# Attractin (ATRN) in Canis lupus

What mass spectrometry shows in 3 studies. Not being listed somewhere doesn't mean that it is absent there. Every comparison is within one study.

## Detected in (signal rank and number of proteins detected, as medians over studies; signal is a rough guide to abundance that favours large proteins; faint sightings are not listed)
  blood plasma: rank 140 of 220 (1 study)

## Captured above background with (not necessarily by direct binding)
  claudin 14 pull-down vs GFP alone [anti-GFP pull-downs from MDCK-C7 cells expressing tagged human claudins or GFP]: 3-fold (n=4)
  claudin 5 pull-down vs GFP alone [anti-GFP pull-downs from MDCK-C7 cells expressing tagged human claudins or GFP]: 6.9-fold (n=4)

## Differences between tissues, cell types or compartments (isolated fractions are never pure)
  SEC fraction 3 vs SEC fraction 5 [pooled cerebrospinal fluid from dogs]: 15-fold lower (n=3)